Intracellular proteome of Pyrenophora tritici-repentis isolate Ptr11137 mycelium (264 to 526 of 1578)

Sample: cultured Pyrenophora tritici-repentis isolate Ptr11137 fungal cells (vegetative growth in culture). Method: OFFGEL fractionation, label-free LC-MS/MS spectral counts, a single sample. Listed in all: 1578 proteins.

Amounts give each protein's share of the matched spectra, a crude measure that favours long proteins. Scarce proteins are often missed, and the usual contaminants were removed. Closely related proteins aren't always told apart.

id	protein	share (%)
PTRT_10065	Pyrenophora tritici-repentis nucleolysin TIA-1 isoform p40 (471 aa)	0.096
PTRT_09469	Pyrenophora tritici-repentis glutamyl-tRNA synthetase (642 aa)	0.094
PTRT_01968	Pyrenophora tritici-repentis conserved hypothetical protein (210 aa)	0.094
PTRT_05047	Pyrenophora tritici-repentis saccharopine dehydrogenase (388 aa)	0.093
PTRT_04140	Pyrenophora tritici-repentis merozoite capping protein-1 (254 aa)	0.093
PTRT_07431	Pyrenophora tritici-repentis 26S proteasome regulatory subunit rpn2 (1112 aa)	0.092
PTRT_11661	Pyrenophora tritici-repentis conserved hypothetical protein (177 aa)	0.092
PTRT_07018	Pyrenophora tritici-repentis aspartate-semialdehyde dehydrogenase (371 aa)	0.092
PTRT_07228	Pyrenophora tritici-repentis 40S ribosomal protein S2 (261 aa)	0.091
PTRT_03724	Pyrenophora tritici-repentis phosphoserine aminotransferase (417 aa)	0.091
PTRT_05447	Pyrenophora tritici-repentis inositol-3-phosphate synthase (537 aa)	0.09
PTRT_07548	Pyrenophora tritici-repentis ATP synthase subunit alpha, mitochondrial precursor (691 aa)	0.09
PTRT_04271	Pyrenophora tritici-repentis 3-oxoacyl-(acyl-carrier-protein) reductase 1 (302 aa)	0.09
PTRT_02254	Pyrenophora tritici-repentis 60S ribosomal protein L19 (1224 aa)	0.09
PTRT_11163	Pyrenophora tritici-repentis 3-isopropylmalate dehydratase (776 aa)	0.09
PTRT_06195	Pyrenophora tritici-repentis 40S ribosomal protein S8-B (203 aa)	0.09
PTRT_02866	Pyrenophora tritici-repentis conserved hypothetical protein (113 aa)	0.089
PTRT_03962	Pyrenophora tritici-repentis NADH oxidase (450 aa)	0.089
PTRT_01004	Pyrenophora tritici-repentis nucleosome assembly protein (401 aa)	0.089
PTRT_11001	Pyrenophora tritici-repentis cysteine synthase (O-acetylserine (Thiol)-lyase) (349 aa)	0.089
PTRT_08883	Pyrenophora tritici-repentis 60S ribosomal protein L6-B (206 aa)	0.087
PTRT_00447	Pyrenophora tritici-repentis tyrocidine synthetase 1 (1283 aa)	0.086
PTRT_11488	Pyrenophora tritici-repentis ubiquitin (155 aa)	0.086
PTRT_10925	Pyrenophora tritici-repentis invertase precursor (582 aa)	0.086
PTRT_04253	Pyrenophora tritici-repentis O-methyltransferase (402 aa)	0.086
PTRT_00941	Pyrenophora tritici-repentis NMDA receptor-regulated protein 1 (833 aa)	0.086
PTRT_02504	Pyrenophora tritici-repentis cAMP-dependent protein kinase regulatory subunit (465 aa)	0.086
PTRT_08978	Pyrenophora tritici-repentis gephyrin (879 aa)	0.086
PTRT_04632	Pyrenophora tritici-repentis conserved hypothetical protein (405 aa)	0.085
PTRT_04927	Pyrenophora tritici-repentis RNA-binding La domain containing protein (451 aa)	0.085
PTRT_02286	Pyrenophora tritici-repentis imidazole glycerol phosphate synthase hisHF (410 aa)	0.085
PTRT_04168	Pyrenophora tritici-repentis glutathione reductase (505 aa)	0.085
PTRT_00499	Pyrenophora tritici-repentis aldo/keto reductase (308 aa)	0.085
PTRT_11564	Pyrenophora tritici-repentis vacuolar protease A precursor (400 aa)	0.085
PTRT_02088	Pyrenophora tritici-repentis catalase (552 aa)	0.084
PTRT_09443	Pyrenophora tritici-repentis septin-8 (379 aa)	0.084
PTRT_05885	Pyrenophora tritici-repentis conserved hypothetical protein (131 aa)	0.084
PTRT_06364	Pyrenophora tritici-repentis sucrose-6-phosphate hydrolase (639 aa)	0.084
PTRT_03260	Pyrenophora tritici-repentis hypothetical protein (197 aa)	0.083
PTRT_04187	Pyrenophora tritici-repentis aldo/keto reductase (362 aa)	0.083
PTRT_03628	Pyrenophora tritici-repentis citrate synthase, mitochondrial precursor (468 aa)	0.083
PTRT_10669	Pyrenophora tritici-repentis adenine phosphoribosyltransferase (251 aa)	0.082
PTRT_01879	Pyrenophora tritici-repentis woronin body major protein (641 aa)	0.082
PTRT_01222	Pyrenophora tritici-repentis heat shock protein 60, mitochondrial precursor (576 aa)	0.082
PTRT_01257	Pyrenophora tritici-repentis succinyl-CoA ligase subunit alpha (329 aa)	0.08
PTRT_11278	Pyrenophora tritici-repentis translation initiation factor eIF3g (284 aa)	0.08
PTRT_03191	Pyrenophora tritici-repentis 2,3-bisphosphoglycerate-independent phosphoglycerate mutase (521 aa)	0.08
PTRT_02686	Pyrenophora tritici-repentis eukaryotic translation initiation factor 3 subunit I (337 aa)	0.08
PTRT_09024	Pyrenophora tritici-repentis alcohol dehydrogenase (351 aa)	0.079
PTRT_01159	Pyrenophora tritici-repentis endothelin-converting enzyme 1 (754 aa)	0.079
PTRT_08231	Pyrenophora tritici-repentis 40S ribosomal protein S14 (149 aa)	0.079
PTRT_08658	Pyrenophora tritici-repentis betaine aldehyde dehydrogenase (504 aa)	0.079
PTRT_05003	Pyrenophora tritici-repentis eukaryotic translation initiation factor 5B (1032 aa)	0.079
PTRT_01350	Pyrenophora tritici-repentis proteasome subunit alpha type-6 (255 aa)	0.078
PTRT_03959	Pyrenophora tritici-repentis reptin (470 aa)	0.078
PTRT_05323	Pyrenophora tritici-repentis ubiquitin carboxyl-terminal hydrolase 14 (586 aa)	0.078
PTRT_08736	Pyrenophora tritici-repentis short chain dehydrogenase (306 aa)	0.078
PTRT_04249	Pyrenophora tritici-repentis oxidoreductase domain containing protein (408 aa)	0.077
PTRT_10467	Pyrenophora tritici-repentis 3-isopropylmalate dehydrogenase (366 aa)	0.077
PTRT_05592	Pyrenophora tritici-repentis elongation factor 3 (1114 aa)	0.077
PTRT_01685	Pyrenophora tritici-repentis conserved hypothetical protein (361 aa)	0.077
PTRT_10504	Pyrenophora tritici-repentis 40S ribosomal protein S15a (131 aa)	0.076
PTRT_10879	Pyrenophora tritici-repentis dynamin-2 (695 aa)	0.076
PTRT_05121	Pyrenophora tritici-repentis glutaminyl-tRNA synthetase (679 aa)	0.076
PTRT_01211	Pyrenophora tritici-repentis phosphoribosylamine-glycine ligase (432 aa)	0.076
PTRT_06774	Pyrenophora tritici-repentis T-complex protein 1 subunit epsilon (543 aa)	0.075
PTRT_07280	Pyrenophora tritici-repentis pyruvate dehydrogenase protein x component (389 aa)	0.075
PTRT_07159	Pyrenophora tritici-repentis xylulose kinase (605 aa)	0.075
PTRT_02074	Pyrenophora tritici-repentis allantoicase (345 aa)	0.075
PTRT_03989	Pyrenophora tritici-repentis adenylate kinase isoenzyme 2, mitochondrial (267 aa)	0.075
PTRT_05200	Pyrenophora tritici-repentis septin-7 (459 aa)	0.075
PTRT_02716	Pyrenophora tritici-repentis 26S protease regulatory subunit S10B (394 aa)	0.075
PTRT_07120	Pyrenophora tritici-repentis aldehyde dehydrogenase (502 aa)	0.075
PTRT_00569	Pyrenophora tritici-repentis hemin import ATP-binding protein hmuV (507 aa)	0.075
PTRT_05719	Pyrenophora tritici-repentis proteasome subunit alpha type-2 (280 aa)	0.073
PTRT_12108	Pyrenophora tritici-repentis 3-isopropylmalate dehydrogenase (358 aa)	0.073
PTRT_05661	Pyrenophora tritici-repentis NADP-dependent alcohol dehydrogenase C (364 aa)	0.072
PTRT_06809	Pyrenophora tritici-repentis PH domain containing protein (476 aa)	0.072
PTRT_02251	Pyrenophora tritici-repentis vesicle-fusing ATPase (825 aa)	0.072
PTRT_02326	Pyrenophora tritici-repentis 40S ribosomal protein SA (301 aa)	0.072
PTRT_00350	Pyrenophora tritici-repentis FK506-binding protein 3 (498 aa)	0.072
PTRT_07295	Pyrenophora tritici-repentis conserved hypothetical protein (309 aa)	0.072
PTRT_00550	Pyrenophora tritici-repentis elongation factor 1-beta (233 aa)	0.071
PTRT_04530	Pyrenophora tritici-repentis conserved hypothetical protein (489 aa)	0.071
PTRT_09716	Pyrenophora tritici-repentis pyrroline-5-carboxylate reductase (318 aa)	0.071
PTRT_01631	Pyrenophora tritici-repentis conserved hypothetical protein (321 aa)	0.071
PTRT_11386	Pyrenophora tritici-repentis homogentisate 1,2-dioxygenase (484 aa)	0.071
PTRT_10114	Pyrenophora tritici-repentis 60S ribosomal protein L23 (142 aa)	0.071
PTRT_02332	Pyrenophora tritici-repentis tryptophanyl-tRNA synthetase (494 aa)	0.071
PTRT_03281	Pyrenophora tritici-repentis dihydrolipoamide succinyltransferase (462 aa)	0.071
PTRT_07042	Pyrenophora tritici-repentis conserved hypothetical protein (700 aa)	0.07
PTRT_11634	Pyrenophora tritici-repentis conserved hypothetical protein (204 aa)	0.07
PTRT_07003	Pyrenophora tritici-repentis conserved hypothetical protein (3008 aa)	0.07
PTRT_08190	Pyrenophora tritici-repentis aldehyde reductase 1 (330 aa)	0.07
PTRT_00383	Pyrenophora tritici-repentis alpha,alpha-trehalose-phosphate synthase 1 (501 aa)	0.07
PTRT_02836	Pyrenophora tritici-repentis 14-3-3 protein epsilon (271 aa)	0.069
PTRT_10632	Pyrenophora tritici-repentis salicylaldehyde dehydrogenase (493 aa)	0.069
PTRT_01844	Pyrenophora tritici-repentis NADP-dependent malic enzyme (576 aa)	0.069
PTRT_08717	Pyrenophora tritici-repentis proteasome subunit alpha type-3 (291 aa)	0.069
PTRT_06327	Pyrenophora tritici-repentis T-complex protein 1 subunit zeta (541 aa)	0.069
PTRT_09005	Pyrenophora tritici-repentis survival factor 1 (378 aa)	0.068
PTRT_11511	Pyrenophora tritici-repentis 5-oxoprolinase (1397 aa)	0.068
PTRT_10720	Pyrenophora tritici-repentis 40S ribosomal protein S19-B (139 aa)	0.068
PTRT_07606	Pyrenophora tritici-repentis conserved hypothetical protein (393 aa)	0.068
PTRT_05088	Pyrenophora tritici-repentis adenylyl cyclase-associated protein (523 aa)	0.068
PTRT_04636	Pyrenophora tritici-repentis NADH-cytochrome b5 reductase 3 (341 aa)	0.066
PTRT_04392	Pyrenophora tritici-repentis 2-succinylbenzoate-CoA ligase (515 aa)	0.066
PTRT_03390	Pyrenophora tritici-repentis ATP-dependent RNA helicase DHH1 (513 aa)	0.066
PTRT_10205	Pyrenophora tritici-repentis 60S ribosomal protein L2 (280 aa)	0.066
PTRT_10820	Pyrenophora tritici-repentis T-complex protein 1 subunit theta (487 aa)	0.066
PTRT_08424	Pyrenophora tritici-repentis ubiquitin-conjugating enzyme E2-16 kDa (154 aa)	0.065
PTRT_01865	Pyrenophora tritici-repentis 60S ribosomal protein L10-B (222 aa)	0.065
PTRT_02846	Pyrenophora tritici-repentis branched-chain-amino-acid aminotransferase (374 aa)	0.065
PTRT_00278	Pyrenophora tritici-repentis S-(hydroxymethyl)glutathione dehydrogenase (358 aa)	0.065
PTRT_11050	Pyrenophora tritici-repentis 2-nitropropane dioxygenase (358 aa)	0.065
PTRT_00320	Pyrenophora tritici-repentis nitroreductase family protein (206 aa)	0.064
PTRT_06709	Pyrenophora tritici-repentis sulfite reductase flavoprotein component (1080 aa)	0.064
PTRT_04420	Pyrenophora tritici-repentis conserved hypothetical protein (1614 aa)	0.064
PTRT_03897	Pyrenophora tritici-repentis eukaryotic translation initiation factor 3 subunit F (346 aa)	0.063
PTRT_09979	Pyrenophora tritici-repentis hypothetical protein (359 aa)	0.063
PTRT_06836	Pyrenophora tritici-repentis amidase family protein (679 aa)	0.063
PTRT_08513	Pyrenophora tritici-repentis 5-methyltetrahydropteroyltriglutamate-homocysteine methyltransferase (406 aa)	0.062
PTRT_00888	Pyrenophora tritici-repentis threonine synthase (547 aa)	0.062
PTRT_10123	Pyrenophora tritici-repentis heat shock protein STI1 (577 aa)	0.062
PTRT_00754	Pyrenophora tritici-repentis eukaryotic translation initiation factor 3 subunit 3 (367 aa)	0.061
PTRT_07708	Pyrenophora tritici-repentis alpha-mannosidase (1122 aa)	0.061
PTRT_04670	Pyrenophora tritici-repentis alpha-glucosidase precursor (1055 aa)	0.061
PTRT_07923	Pyrenophora tritici-repentis 26S proteasome non-ATPase regulatory subunit 4 (300 aa)	0.061
PTRT_10461	Pyrenophora tritici-repentis carboxypeptidase Y precursor (542 aa)	0.061
PTRT_00133	Pyrenophora tritici-repentis glycogenin-2 (623 aa)	0.061
PTRT_08935	Pyrenophora tritici-repentis 60S ribosomal protein L9-A (189 aa)	0.059
PTRT_02571	Pyrenophora tritici-repentis nucleolar protein 5A (572 aa)	0.059
PTRT_00847	Pyrenophora tritici-repentis tubulin beta chain (448 aa)	0.059
PTRT_07541	Pyrenophora tritici-repentis conserved hypothetical protein (186 aa)	0.058
PTRT_10875	Pyrenophora tritici-repentis insulin-degrading enzyme (1099 aa)	0.058
PTRT_01244	Pyrenophora tritici-repentis glycogen synthase kinase-3 beta (399 aa)	0.058
PTRT_11179	Pyrenophora tritici-repentis rab GDP-dissociation inhibitor (467 aa)	0.058
PTRT_04604	Pyrenophora tritici-repentis predicted protein (339 aa)	0.058
PTRT_10341	Pyrenophora tritici-repentis conserved hypothetical protein (356 aa)	0.058
PTRT_02423	Pyrenophora tritici-repentis 3-ketoacyl-CoA thiolase B (426 aa)	0.058
PTRT_04812	Pyrenophora tritici-repentis 60S ribosomal protein L18ae (175 aa)	0.058
PTRT_05307	Pyrenophora tritici-repentis ruvB-like DNA helicase (463 aa)	0.057
PTRT_03050	Pyrenophora tritici-repentis SH3 domain containing protein (1210 aa)	0.057
PTRT_01772	Pyrenophora tritici-repentis protein transport protein Sec24 (879 aa)	0.057
PTRT_04739	Pyrenophora tritici-repentis conserved hypothetical protein (688 aa)	0.057
PTRT_01395	Pyrenophora tritici-repentis conserved hypothetical protein (178 aa)	0.057
PTRT_10750	Pyrenophora tritici-repentis phenylalanyl-tRNA synthetase alpha chain (540 aa)	0.057
PTRT_00126	Pyrenophora tritici-repentis glutaminase A (807 aa)	0.057
PTRT_04002	Pyrenophora tritici-repentis actin-3 (197 aa)	0.057
PTRT_00975	Pyrenophora tritici-repentis conserved hypothetical protein (151 aa)	0.057
PTRT_02061	Pyrenophora tritici-repentis copper methylamine oxidase precursor (1054 aa)	0.057
PTRT_08789	Pyrenophora tritici-repentis eukaryotic translation initiation factor 2 subunit 3 (501 aa)	0.057
PTRT_00824	Pyrenophora tritici-repentis ubiquitin-conjugating enzyme E2 variant 2 (140 aa)	0.056
PTRT_04375	Pyrenophora tritici-repentis chorismate synthase (413 aa)	0.056
PTRT_02397	Pyrenophora tritici-repentis 3'-phosphoadenosine 5'-phosphatase isoform A (323 aa)	0.056
PTRT_04916	Pyrenophora tritici-repentis acetolactate synthase (596 aa)	0.056
PTRT_04445	Pyrenophora tritici-repentis 5-methyltetrahydropteroyltriglutamate-homocysteine methyltransferase (293 aa)	0.056
PTRT_11004	Pyrenophora tritici-repentis RNA-binding protein (615 aa)	0.055
PTRT_03556	Pyrenophora tritici-repentis 40S ribosomal protein S7 (210 aa)	0.055
PTRT_09172	Pyrenophora tritici-repentis thioredoxin (112 aa)	0.055
PTRT_02267	Pyrenophora tritici-repentis 60S ribosomal protein L27a (149 aa)	0.055
PTRT_10586	Pyrenophora tritici-repentis 40S ribosomal protein S5-B (103 aa)	0.054
PTRT_04411	Pyrenophora tritici-repentis conserved hypothetical protein (314 aa)	0.054
PTRT_00589	Pyrenophora tritici-repentis conserved hypothetical protein (836 aa)	0.054
PTRT_04396	Pyrenophora tritici-repentis GPI-anchored cell wall organization protein Ecm33 (393 aa)	0.054
PTRT_09521	Pyrenophora tritici-repentis proteasome subunit alpha type-7 (274 aa)	0.054
PTRT_05110	Pyrenophora tritici-repentis electron transfer flavoprotein subunit alpha, mitochondrial precursor (338 aa)	0.054
PTRT_07674	Pyrenophora tritici-repentis beta-xylosidase (762 aa)	0.054
PTRT_04744	Pyrenophora tritici-repentis catalase A (741 aa)	0.054
PTRT_02519	Pyrenophora tritici-repentis ribose-phosphate pyrophosphokinase (469 aa)	0.052
PTRT_01705	Pyrenophora tritici-repentis alcohol dehydrogenase (368 aa)	0.052
PTRT_03178	Pyrenophora tritici-repentis Poly(rC)-binding protein 4 (435 aa)	0.052
PTRT_09843	Pyrenophora tritici-repentis glutathione peroxidase 1 (169 aa)	0.052
PTRT_00987	Pyrenophora tritici-repentis 60S ribosomal protein L25 (154 aa)	0.052
PTRT_08759	Pyrenophora tritici-repentis conserved hypothetical protein (550 aa)	0.052
PTRT_11601	Pyrenophora tritici-repentis Sulfide:quinone oxidoreductase, mitochondrial precursor (453 aa)	0.052
PTRT_02628	Pyrenophora tritici-repentis 60S ribosomal protein L15 (201 aa)	0.051
PTRT_05374	Pyrenophora tritici-repentis dienelactone hydrolase family protein (257 aa)	0.051
PTRT_07697	Pyrenophora tritici-repentis 12-oxophytodienoate reductase 1 (409 aa)	0.051
PTRT_10379	Pyrenophora tritici-repentis hypothetical protein (1173 aa)	0.051
PTRT_01864	Pyrenophora tritici-repentis 60S ribosomal protein L30 (111 aa)	0.051
PTRT_11101	Pyrenophora tritici-repentis leukotriene A-4 hydrolase hydrolase (646 aa)	0.051
PTRT_10619	Pyrenophora tritici-repentis 26S proteasome regulatory subunit RPN11 (291 aa)	0.051
PTRT_02568	Pyrenophora tritici-repentis conserved hypothetical protein (122 aa)	0.051
PTRT_05911	Pyrenophora tritici-repentis hydroxyacylglutathione hydrolase (298 aa)	0.051
PTRT_06890	Pyrenophora tritici-repentis hypothetical protein (215 aa)	0.05
PTRT_02224	Pyrenophora tritici-repentis D-amino acid oxidase (361 aa)	0.05
PTRT_05614	Pyrenophora tritici-repentis cytochrome c (109 aa)	0.05
PTRT_01124	Pyrenophora tritici-repentis glutathione synthetase large chain (514 aa)	0.05
PTRT_04220	Pyrenophora tritici-repentis 60S ribosomal protein L31 (130 aa)	0.05
PTRT_00528	Pyrenophora tritici-repentis conserved hypothetical protein (136 aa)	0.05
PTRT_08651	Pyrenophora tritici-repentis hypothetical protein (71 aa)	0.05
PTRT_07858	Pyrenophora tritici-repentis 40S ribosomal protein S13 (152 aa)	0.05
PTRT_08860	Pyrenophora tritici-repentis FAD binding domain containing protein (496 aa)	0.05
PTRT_05175	Pyrenophora tritici-repentis conserved hypothetical protein (277 aa)	0.05
PTRT_04342	Pyrenophora tritici-repentis conserved hypothetical protein (1058 aa)	0.05
PTRT_03695	Pyrenophora tritici-repentis coproporphyrinogen III oxidase (428 aa)	0.05
PTRT_05401	Pyrenophora tritici-repentis conserved hypothetical protein (128 aa)	0.05
PTRT_10645	Pyrenophora tritici-repentis ThiJ/PfpI family protein (253 aa)	0.05
PTRT_04783	Pyrenophora tritici-repentis sorbitol dehydrogenase 2 (360 aa)	0.05
PTRT_05404	Pyrenophora tritici-repentis glucokinase GLK1 (633 aa)	0.05
PTRT_02646	Pyrenophora tritici-repentis 60S ribosomal protein L8-B (263 aa)	0.049
PTRT_10447	Pyrenophora tritici-repentis rRNA 2'-O-methyltransferase fibrillarin (306 aa)	0.049
PTRT_11991	Pyrenophora tritici-repentis hypothetical protein (667 aa)	0.049
PTRT_00749	Pyrenophora tritici-repentis 60S ribosomal protein L10a (218 aa)	0.049
PTRT_00022	Pyrenophora tritici-repentis branchpoint-bridging protein (564 aa)	0.048
PTRT_00579	Pyrenophora tritici-repentis actin (197 aa)	0.048
PTRT_08510	Pyrenophora tritici-repentis 60S ribosomal protein L13 (214 aa)	0.048
PTRT_10267	Pyrenophora tritici-repentis conserved hypothetical protein (341 aa)	0.048
PTRT_11438	Pyrenophora tritici-repentis 60S ribosomal protein L18 (190 aa)	0.048
PTRT_00932	Pyrenophora tritici-repentis conserved hypothetical protein (254 aa)	0.048
PTRT_05652	Pyrenophora tritici-repentis hypothetical protein (824 aa)	0.048
PTRT_07362	Pyrenophora tritici-repentis repressible acid phosphatase (442 aa)	0.048
PTRT_08097	Pyrenophora tritici-repentis dynamin-1 (821 aa)	0.048
PTRT_04132	Pyrenophora tritici-repentis purine catabolism protein pucG (459 aa)	0.047
PTRT_02399	Pyrenophora tritici-repentis 60S ribosomal protein L7 (167 aa)	0.047
PTRT_11713	Pyrenophora tritici-repentis conserved hypothetical protein (339 aa)	0.047
PTRT_10839	Pyrenophora tritici-repentis nucleoside diphosphate kinase (197 aa)	0.047
PTRT_05335	Pyrenophora tritici-repentis acetyl-coenzyme A synthetase (669 aa)	0.047
PTRT_01223	Pyrenophora tritici-repentis cofilin (152 aa)	0.045
PTRT_06419	Pyrenophora tritici-repentis 40S ribosomal protein S20 (117 aa)	0.045
PTRT_04337	Pyrenophora tritici-repentis protein phosphatase 2C isoform gamma (447 aa)	0.045
PTRT_00466	Pyrenophora tritici-repentis 60S ribosomal protein L35 (121 aa)	0.045
PTRT_07298	Pyrenophora tritici-repentis methionine aminopeptidase 1A (406 aa)	0.045
PTRT_01893	Pyrenophora tritici-repentis CAP20-like protein (183 aa)	0.045
PTRT_11169	Pyrenophora tritici-repentis FAD binding domain containing protein (620 aa)	0.045
PTRT_06926	Pyrenophora tritici-repentis FK506-binding protein 2 precursor (130 aa)	0.045
PTRT_01763	Pyrenophora tritici-repentis dihydrolipoyl dehydrogenase, mitochondrial precursor (508 aa)	0.045
PTRT_10976	Pyrenophora tritici-repentis conserved hypothetical protein (313 aa)	0.044
PTRT_05390	Pyrenophora tritici-repentis 2-methylcitrate dehydratase (550 aa)	0.044
PTRT_11625	Pyrenophora tritici-repentis bli-3 protein (205 aa)	0.044
PTRT_03380	Pyrenophora tritici-repentis hypothetical protein (614 aa)	0.044
PTRT_02987	Pyrenophora tritici-repentis phospho-2-dehydro-3-deoxyheptonate aldolase (374 aa)	0.044
PTRT_07990	Pyrenophora tritici-repentis voltage-gated potassium channel subunit beta-1 channel subunit beta-1 (341 aa)	0.044
PTRT_08433	Pyrenophora tritici-repentis sarcosine oxidase (445 aa)	0.044
PTRT_07012	Pyrenophora tritici-repentis 26S proteasome non-ATPase regulatory subunit 12 (496 aa)	0.043
PTRT_00465	Pyrenophora tritici-repentis phosphomevalonate kinase (469 aa)	0.043
PTRT_00903	Pyrenophora tritici-repentis delta-1-pyrroline-5-carboxylate dehydrogenase, mitochondrial precursor (549 aa)	0.043
PTRT_10761	Pyrenophora tritici-repentis conserved hypothetical protein (544 aa)	0.043
PTRT_02113	Pyrenophora tritici-repentis conserved hypothetical protein (153 aa)	0.043
PTRT_02852	Pyrenophora tritici-repentis structural constituent of cytoskeleton (365 aa)	0.043
PTRT_10786	Pyrenophora tritici-repentis zinc-binding oxidoreductase CipB (338 aa)	0.043
PTRT_00048	Pyrenophora tritici-repentis protein phosphatase PP2A regulatory subunit A (614 aa)	0.043
PTRT_11194	Pyrenophora tritici-repentis long-chain-fatty-acid-CoA ligase 1 (698 aa)	0.043
PTRT_02904	Pyrenophora tritici-repentis proteasome subunit beta type-9 precursor (225 aa)	0.043
PTRT_00021	Pyrenophora tritici-repentis glutathione S-transferase II (255 aa)	0.043
PTRT_02815	Pyrenophora tritici-repentis phosphomannomutase 2 (268 aa)	0.043
PTRT_09392	Pyrenophora tritici-repentis negative regulator of differentiation 1 (828 aa)	0.042
PTRT_02411	Pyrenophora tritici-repentis Aha1domain family protein (331 aa)	0.042
PTRT_08461	Pyrenophora tritici-repentis ribulokinase (601 aa)	0.042
PTRT_06700	Pyrenophora tritici-repentis conserved hypothetical protein (133 aa)	0.042
PTRT_00946	Pyrenophora tritici-repentis conserved hypothetical protein (434 aa)	0.042
PTRT_01892	Pyrenophora tritici-repentis 60S ribosomal protein L27-B (136 aa)	0.042
PTRT_08522	Pyrenophora tritici-repentis conserved hypothetical protein (89 aa)	0.042
PTRT_04025	Pyrenophora tritici-repentis GPI-anchored cell wall beta-1,3-endoglucanase EglC (319 aa)	0.042
PTRT_10915	Pyrenophora tritici-repentis aspartyl aminopeptidase (605 aa)	0.042
PTRT_00647	Pyrenophora tritici-repentis peptidase (895 aa)	0.042
PTRT_09507	Pyrenophora tritici-repentis monoxygenase (432 aa)	0.041
PTRT_07482	Pyrenophora tritici-repentis epoxide hydrolase 2 (340 aa)	0.041
PTRT_10622	Pyrenophora tritici-repentis 40S ribosomal protein S21 (87 aa)	0.041
PTRT_00678	Pyrenophora tritici-repentis serine/threonine-protein kinase cot-1 (631 aa)	0.041
PTRT_08869	Pyrenophora tritici-repentis Rho GDP-dissociation inhibitor 2 (197 aa)	0.041
PTRT_10458	Pyrenophora tritici-repentis 40S ribosomal protein S18 (156 aa)	0.041